C1S Complement C1s subcomponent, Macaca mulatta

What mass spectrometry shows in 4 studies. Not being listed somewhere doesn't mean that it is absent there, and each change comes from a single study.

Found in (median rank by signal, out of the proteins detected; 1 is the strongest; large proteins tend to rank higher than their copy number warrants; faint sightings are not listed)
  cerebrospinal fluid [no. 69 of 750 (1 study)]
  femoral artery [no. 1000 of 3500 (1 study)]
  aortic arch [no. 1200 of 4800 (1 study)]
  femoral vein [no. 1000 of 3300 (1 study)]
  carotid artery [no. 1500 of 4500 (1 study)]
  liver [no. 1700 of 4900 (1 study)]
  skin of back [no. 1900 of 5300 (1 study)]
  uterus [no. 2000 of 4800 (1 study)]
  facial skin [no. 1900 of 3400 (1 study)]
  ileocecum [no. 2400 of 5300 (1 study)]
  lung [no. 2600 of 6200 (1 study)]
  cecum [no. 2900 of 6500 (1 study)]
  spleen [no. 2900 of 6400 (1 study)]
  fallopian tube [no. 3000 of 6400 (1 study)]
  thyroid gland [no. 2800 of 5000 (1 study)]
  adrenal gland [no. 4000 of 7100 (1 study)]
  duodenum [no. 4000 of 5900 (1 study)]
  kidney [no. 4100 of 5900 (1 study)]
  thymus [no. 4400 of 6800 (1 study)]
  pituitary gland [no. 5000 of 7200 (1 study)]

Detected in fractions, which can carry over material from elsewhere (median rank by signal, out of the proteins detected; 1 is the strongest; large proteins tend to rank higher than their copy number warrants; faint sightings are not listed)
  amniotic fluid, depleted of abundant proteins [no. 89 of 1300 (1 study)]
  blood plasma, depleted of abundant proteins [no. 54 of 300 (1 study)]

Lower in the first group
  gestation day 110 vs day 85 — albumin-depleted amniotic fluid from pregnant rhesus macaques — 4.3x (n=7)
  gestation day 135 vs day 85 — albumin-depleted amniotic fluid from pregnant rhesus macaques — 3.7x (n=7)